## Lactoylglutathione lyase (A0A0D3DP74) in Brassica oleracea

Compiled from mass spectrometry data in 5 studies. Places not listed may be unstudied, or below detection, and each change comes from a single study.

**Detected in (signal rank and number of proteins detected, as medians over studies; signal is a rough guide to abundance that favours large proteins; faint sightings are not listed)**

fermented cabbage (microbial community with Brassica oleracea); no. 110 of 1000 (1 study)
seedling; no. 65 of 120 (1 study)
leaf; no. 700 of 5200 (1 study)

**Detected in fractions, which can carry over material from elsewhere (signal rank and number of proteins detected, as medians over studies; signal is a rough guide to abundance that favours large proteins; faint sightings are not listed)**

apoplast, extracellular vesicles; no. 52 of 890 (1 study)
oral secretion, regurgitant (Pieris brassicae with Brassica oleracea); no. 95 of 480 (1 study)